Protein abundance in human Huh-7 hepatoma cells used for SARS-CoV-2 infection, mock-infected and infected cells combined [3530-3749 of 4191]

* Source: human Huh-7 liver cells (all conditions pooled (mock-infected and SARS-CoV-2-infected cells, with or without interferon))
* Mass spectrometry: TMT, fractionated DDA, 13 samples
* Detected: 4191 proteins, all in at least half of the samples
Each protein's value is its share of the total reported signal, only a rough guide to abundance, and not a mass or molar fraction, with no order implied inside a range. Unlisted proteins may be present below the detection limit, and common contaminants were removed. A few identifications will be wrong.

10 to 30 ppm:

| gene | accession | protein name |
| --- | --- | --- |
| AAAS | Q9NRG9 | Aladin |
| ABHD4 | Q8TB40 | (Lyso)-N-acylphosphatidylethanolamine lipase |
| ACOX1 | Q15067 | Peroxisomal acyl-coenzyme A oxidase 1 |
| ADAM15 | Q13444 | Disintegrin and metalloproteinase domain-containing protein 15 |
| AFG2B | Q9BVQ7 | ATPase family gene 2 protein homolog B |
| AGPAT1 | Q99943 | 1-acyl-sn-glycerol-3-phosphate acyltransferase alpha |
| ALAS1 | P13196 | 5-aminolevulinate synthase, non-specific, mitochondrial |
| ALDH4A1 | P30038 | Delta-1-pyrroline-5-carboxylate dehydrogenase, mitochondrial |
| ANKRD28 | O15084 | Serine/threonine-protein phosphatase 6 regulatory ankyrin repeat subunit A |
| AP1M2 | Q9Y6Q5 | AP-1 complex subunit mu-2 |
| APLF | Q8IW19 | Aprataxin and PNK-like factor |
| APOBEC3C/APOBEC3F/APOBEC3D | Q9NRW3 | DNA dC->dU-editing enzyme APOBEC-3C |
| ARF5 | P84085 | ADP-ribosylation factor 5 |
| ARHGAP5 | Q13017 | Rho GTPase-activating protein 5 |
| ARMT1 | Q9H993 | Damage-control phosphatase ARMT1 |
| ARRB2 | P32121 | Beta-arrestin-2 |
| ASCC2 | Q9H1I8 | Activating signal cointegrator 1 complex subunit 2 |
| AVEN | Q9NQS1 | Cell death regulator Aven |
| BAZ1A | Q9NRL2 | Bromodomain adjacent to zinc finger domain protein 1A |
| BCAR1 | P56945 | Breast cancer anti-estrogen resistance protein 1 |
| BGN | P21810 | Biglycan |
| BID | P55957 | BH3-interacting domain death agonist |
| BIRC6 | Q9NR09 | Dual E2 ubiquitin-conjugating enzyme/E3 ubiquitin-protein ligase BIRC6 |
| BRCC3 | P46736 | Lys-63-specific deubiquitinase BRCC36 |
| C7orf25 | Q9BPX7 | UPF0415 protein C7orf25 |
| CADM1 | Q9BY67 | Cell adhesion molecule 1 |
| CCDC117 | Q8IWD4 | Coiled-coil domain-containing protein 117 |
| CCDC137 | Q6PK04 | Coiled-coil domain-containing protein 137 |
| CCN1 | O00622 | CCN family member 1 |
| CDKN2AIP | Q9NXV6 | CDKN2A-interacting protein |
| CFAP298 | P57076 | Cilia- and flagella-associated protein 298 |
| CHCHD1 | Q96BP2 | Small ribosomal subunit protein mS37 |
| CHMP3 | Q9Y3E7 | Charged multivesicular body protein 3 |
| CHRAC1 | Q9NRG0 | Chromatin accessibility complex protein 1 |
| CHTF8 | P0CG13 | Chromosome transmission fidelity protein 8 homolog |
| CIR1 | Q86X95 | Corepressor interacting with RBPJ 1 |
| CIRBP | Q14011 | Cold-inducible RNA-binding protein |
| CLASP2 | O75122 | CLIP-associating protein 2 |
| CLASRP | Q8N2M8 | CLK4-associating serine/arginine rich protein |
| CLN6 | Q9NWW5 | Ceroid-lipofuscinosis neuronal protein 6 |
| COBL | O75128 | Protein cordon-bleu |
| COPG2 | Q9UBF2 | Coatomer subunit gamma-2 |
| COQ8A | Q8NI60 | Atypical kinase COQ8A, mitochondrial |
| CRYBG2 | Q8N1P7 | Beta/gamma crystallin domain-containing protein 2 |
| CSTF2T | Q9H0L4 | Cleavage stimulation factor subunit 2 tau variant |
| CXADR | P78310 | Coxsackievirus and adenovirus receptor |
| DARS2 | Q6PI48 | Aspartate--tRNA ligase, mitochondrial |
| DAXX | Q9UER7 | Death domain-associated protein 6 |
| DGKK | Q5KSL6 | Diacylglycerol kinase kappa |
| DHX57 | Q6P158 | Putative ATP-dependent RNA helicase DHX57 |
| DIS3L2 | Q8IYB7 | DIS3-like exonuclease 2 |
| DMAC2 | Q9NW81 | Distal membrane-arm assembly complex protein 2 |
| DMTN | Q08495 | Dematin |
| DST | Q03001 | Dystonin |
| DYNC1LI2 | O43237 | Cytoplasmic dynein 1 light intermediate chain 2 |
| EARS2 | Q5JPH6 | Nondiscriminating glutamyl-tRNA synthetase EARS2, mitochondrial |
| EGLN1 | Q9GZT9 | Egl nine homolog 1 |
| ESPN | B1AK53 | Espin |
| ESRP1 | Q6NXG1 | Epithelial splicing regulatory protein 1 |
| EXOSC7 | Q15024 | Exosome complex component RRP42 |
| FADD | Q13158 | FAS-associated death domain protein |
| FAM118B | Q9BPY3 | Protein FAM118B |
| FAM133B/FAM133A | Q5BKY9 | Protein FAM133B |
| FECH | P22830 | Ferrochelatase, mitochondrial |
| FRMD8 | Q9BZ67 | FERM domain-containing protein 8 |
| GABPB1 | Q06547 | GA-binding protein subunit beta-1 |
| GBA1 | P04062 | Lysosomal acid glucosylceramidase |
| GOLM2 | Q6P4E1 | Protein GOLM2 |
| GON7 | Q9BXV9 | EKC/KEOPS complex subunit GON7 |
| GPAT4/GPAT3 | Q86UL3 | Glycerol-3-phosphate acyltransferase 4 |
| GYG1 | P46976 | Glycogenin-1 |
| H1-3 | P16402 | Histone H1.3 |
| HEATR1 | Q9H583 | HEAT repeat-containing protein 1 |
| HIC2 | Q96JB3 | Hypermethylated in cancer 2 protein |
| HIKESHI | Q53FT3 | Protein Hikeshi |
| HMMR | O75330 | Hyaluronan mediated motility receptor |
| IBTK | Q9P2D0 | Inhibitor of Bruton tyrosine kinase |
| IMPACT | Q9P2X3 | Protein IMPACT |
| INAVA | Q3KP66 | Innate immunity activator protein |
| INSR | P06213 | Insulin receptor |
| IP6K1 | Q92551 | Inositol hexakisphosphate kinase 1 |
| IPO4 | Q8TEX9 | Importin-4 |
| ITGA3 | P26006 | Integrin alpha-3 |
| ITPR3 | Q14573 | Inositol 1,4,5-trisphosphate-gated calcium channel ITPR3 |
| JMJD1C | Q15652 | Probable JmjC domain-containing histone demethylation protein 2C |
| KCTD10 | Q9H3F6 | BTB/POZ domain-containing adapter for CUL3-mediated RhoA degradation protein 3 |
| KDM2A | Q9Y2K7 | Lysine-specific demethylase 2A |
| KLC3 | Q6P597 | Kinesin light chain 3 |
| LAMTOR2 | Q9Y2Q5 | Ragulator complex protein LAMTOR2 |
| LAMTOR4 | Q0VGL1 | Ragulator complex protein LAMTOR4 |
| LEMD3 | Q9Y2U8 | Inner nuclear membrane protein Man1 |
| LGMN | Q99538 | Legumain |
| LSM7 | Q9UK45 | U6 snRNA-associated Sm-like protein LSm7 |
| LTV1 | Q96GA3 | Protein LTV1 homolog |
| MACO1 | Q8N5G2 | Macoilin |
| MAN1B1 | Q9UKM7 | Endoplasmic reticulum mannosyl-oligosaccharide 1,2-alpha-mannosidase |
| MASTL | Q96GX5 | Serine/threonine-protein kinase greatwall |
| MDN1 | Q9NU22 | Midasin |
| MED4 | Q9NPJ6 | Mediator of RNA polymerase II transcription subunit 4 |
| MMUT | P22033 | Methylmalonyl-CoA mutase, mitochondrial |
| MPRIP | Q6WCQ1 | Myosin phosphatase Rho-interacting protein |
| MRM1 | Q6IN84 | rRNA methyltransferase 1, mitochondrial |
| MRPL32 | Q9BYC8 | Large ribosomal subunit protein bL32m |
| MRPL48 | Q96GC5 | Large ribosomal subunit protein mL48 |
| MRPS10 | P82664 | Small ribosomal subunit protein uS10m |
| MSTO1 | Q9BUK6 | Protein misato homolog 1 |
| MTOR | P42345 | Serine/threonine-protein kinase mTOR |
| MYO5B | Q9ULV0 | Unconventional myosin-Vb |
| NACC1 | Q96RE7 | Nucleus accumbens-associated protein 1 |
| NCAPG | Q9BPX3 | Condensin complex subunit 3 |
| NEDD1 | Q8NHV4 | Protein NEDD1 |
| NEPRO | Q6NW34 | Nucleolus and neural progenitor protein |
| NOC3L | Q8WTT2 | Nucleolar complex protein 3 homolog |
| NOM1 | Q5C9Z4 | Nucleolar MIF4G domain-containing protein 1 |
| NOS3 | P29474 | Nitric oxide synthase 3 |
| NT5C2 | P49902 | Cytosolic purine 5'-nucleotidase |
| NUDT16L1 | Q9BRJ7 | Tudor-interacting repair regulator protein |
| NVL | O15381 | Nuclear valosin-containing protein-like |
| OGFOD3 | Q6PK18 | 2-oxoglutarate and iron-dependent oxygenase domain-containing protein 3 |
| ORC2 | Q13416 | Origin recognition complex subunit 2 |
| PALLD | Q8WX93 | Palladin |
| PANK2/PANK3/PANK1 | Q9BZ23 | Pantothenate kinase 2, mitochondrial |
| PCF11 | O94913 | Pre-mRNA cleavage complex 2 protein Pcf11 |
| PIK3R4 | Q99570 | Phosphoinositide 3-kinase regulatory subunit 4 |
| PLXNA1 | Q9UIW2 | Plexin-A1 |
| POLE3 | Q9NRF9 | DNA polymerase epsilon subunit 3 |
| PPIC | P45877 | Peptidyl-prolyl cis-trans isomerase C |
| PPM1F | P49593 | Protein phosphatase 1F |
| PRPF18 | Q99633 | Pre-mRNA-splicing factor 18 |
| PTPN2 | P17706 | Tyrosine-protein phosphatase non-receptor type 2 |
| PTPN6 | P29350 | Tyrosine-protein phosphatase non-receptor type 6 |
| QRSL1 | Q9H0R6 | Glutamyl-tRNA(Gln) amidotransferase subunit A, mitochondrial |
| RAB11FIP5 | Q9BXF6 | Rab11 family-interacting protein 5 |
| RAB4A | P20338 | Ras-related protein Rab-4A |
| RAB5B | P61020 | Ras-related protein Rab-5B |
| RABEPK | Q7Z6M1 | Rab9 effector protein with kelch motifs |
| RABGEF1 | Q9UJ41 | Rab5 GDP/GTP exchange factor |
| RALGAPB | Q86X10 | Ral GTPase-activating protein subunit beta |
| RBM47 | A0AV96 | RNA-binding protein 47 |
| RCOR1 | Q9UKL0 | REST corepressor 1 |
| REEP6 | Q96HR9 | Receptor expression-enhancing protein 6 |
| RNASET2 | O00584 | Ribonuclease T2 |
| SARM1 | Q6SZW1 | NAD(+) hydrolase SARM1 |
| SCAF8 | Q9UPN6 | SR-related and CTD-associated factor 8 |
| SEC61B | P60468 | Protein transport protein Sec61 subunit beta |
| SENP3 | Q9H4L4 | Sentrin-specific protease 3 |
| SETD7 | Q8WTS6 | Histone-lysine N-methyltransferase SETD7 |
| SKA3 | Q8IX90 | Spindle and kinetochore-associated protein 3 |
| SKIC2 | Q15477 | Superkiller complex protein 2 |
| SLC25A22 | Q9H936 | Mitochondrial glutamate carrier 1 |
| SLC27A2 | O14975 | Long-chain fatty acid transport protein 2 |
| SLC27A3 | Q5K4L6 | Long-chain fatty acid transport protein 3 |
| SMC5 | Q8IY18 | Structural maintenance of chromosomes protein 5 |
| SMPD4 | Q9NXE4 | Sphingomyelin phosphodiesterase 4 |
| SMYD4 | Q8IYR2 | Protein-lysine N-methyltransferase SMYD4 |
| SOX6/SOX18/SOX7/… | P35712 | Transcription factor SOX-6 |
| SPATA20 | Q8TB22 | Spermatogenesis-associated protein 20 |
| SPRYD4 | Q8WW59 | SPRY domain-containing protein 4 |
| SPTLC2 | O15270 | Serine palmitoyltransferase 2 |
| SREK1 | Q8WXA9 | Splicing regulatory glutamine/lysine-rich protein 1 |
| ST14 | Q9Y5Y6 | Suppressor of tumorigenicity 14 protein |
| STK10 | O94804 | Serine/threonine-protein kinase 10 |
| TAOK3 | Q9H2K8 | Serine/threonine-protein kinase TAO3 |
| TBC1D23 | Q9NUY8 | TBC1 domain family member 23 |
| TDRKH | Q9Y2W6 | Tudor and KH domain-containing protein |
| TIA1 | P31483 | Cytotoxic granule associated RNA binding protein TIA1 |
| TMEM209 | Q96SK2 | Transmembrane protein 209 |
| TMEM41A | Q96HV5 | Transmembrane protein 41A |
| TMEM87A | Q8NBN3 | Transmembrane protein 87A |
| TNPO3 | Q9Y5L0 | Transportin-3 |
| TP53 | P04637 | Cellular tumor antigen p53 |
| TPST1 | O60507 | Protein-tyrosine sulfotransferase 1 |
| TRAFD1 | O14545 | TRAF-type zinc finger domain-containing protein 1 |
| TRIM24 | O15164 | Transcription intermediary factor 1-alpha |
| TRMT5 | Q32P41 | tRNA (guanine(37)-N(1))-methyltransferase |
| TRNT1 | Q96Q11 | CCA tRNA nucleotidyltransferase 1, mitochondrial |
| TSC22D2/TSC22D1 | O75157 | TSC22 domain family protein 2 |
| TSEN34 | Q9BSV6 | tRNA-splicing endonuclease subunit Sen34 |
| UBA52 | P62987 | Ubiquitin-ribosomal protein eL40 fusion protein |
| UBAC1 | Q9BSL1 | Ubiquitin-associated domain-containing protein 1 |
| UBR5 | O95071 | E3 ubiquitin-protein ligase UBR5 |
| UFSP2 | Q9NUQ7 | Ufm1-specific protease 2 |
| UHRF1 | Q96T88 | E3 ubiquitin-protein ligase UHRF1 |
| VEZF1 | Q14119 | Vascular endothelial zinc finger 1 |
| VPS36 | Q86VN1 | Vacuolar protein-sorting-associated protein 36 |
| VWA1 | Q6PCB0 | von Willebrand factor A domain-containing protein 1 |
| WBP4 | O75554 | WW domain-binding protein 4 |
| WDHD1 | O75717 | WD repeat and HMG-box DNA-binding protein 1 |
| WDR3 | Q9UNX4 | WD repeat-containing protein 3 |
| YJU2 | Q9BW85 | Splicing factor YJU2 |
| ZBTB8OS | Q8IWT0 | Protein archease |
| ZC3H8 | Q8N5P1 | Zinc finger CCCH domain-containing protein 8 |
| ZCCHC7 | Q8N3Z6 | Zinc finger CCHC domain-containing protein 7 |
| ZGPAT | Q8N5A5 | Zinc finger CCCH-type with G patch domain-containing protein |
| ZNF143 | P52747 | Zinc finger protein 143 |
| ZNF316 | A6NFI3 | Zinc finger protein 316 |
| ZNF444 | Q8N0Y2 | Zinc finger protein 444 |
| ZNF598 | Q86UK7 | E3 ubiquitin-protein ligase ZNF598 |
| ZNF668 | Q96K58 | Zinc finger protein 668 |
| ZNF706 | Q9Y5V0 | Zinc finger protein 706 |

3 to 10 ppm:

| gene | accession | protein |
| --- | --- | --- |
| AFG2A | Q8NB90 | ATPase family gene 2 protein homolog A |
| ALDH16A1 | Q8IZ83 | Aldehyde dehydrogenase family 16 member A1 |
| ASAP1 | Q9ULH1 | Arf-GAP with SH3 domain, ANK repeat and PH domain-containing protein 1 |
| CDCA5 | Q96FF9 | Sororin |
| DNAJC16 | Q9Y2G8 | DnaJ homolog subfamily C member 16 |
| EI24 | O14681 | Etoposide-induced protein 2.4 homolog |
| EP400 | Q96L91 | E1A-binding protein p400 |
| MORF4L1 | Q9UBU8 | Mortality factor 4-like protein 1 |
| POLR2I | P36954 | DNA-directed RNA polymerase II subunit RPB9 |
| RALBP1 | Q15311 | RalA-binding protein 1 |
| RBFOX1 | Q9NWB1 | RNA binding protein fox-1 homolog 1 |
| RHOT2 | Q8IXI1 | Mitochondrial Rho GTPase 2 |
| SCAF1 | Q9H7N4 | Splicing factor, arginine/serine-rich 19 |
| TBCD | Q9BTW9 | Tubulin-specific chaperone D |
| TMUB1 | Q9BVT8 | Transmembrane and ubiquitin-like domain-containing protein 1 |
| TRADD | Q15628 | Tumor necrosis factor receptor type 1-associated DEATH domain protein |
| UBE2G1 | P62253 | Ubiquitin-conjugating enzyme E2 G1 |
| VPS51 | Q9UID3 | Vacuolar protein sorting-associated protein 51 homolog |
| YBEY | P58557 | Endoribonuclease YbeY |
| ZNF330 | Q9Y3S2 | Zinc finger protein 330 |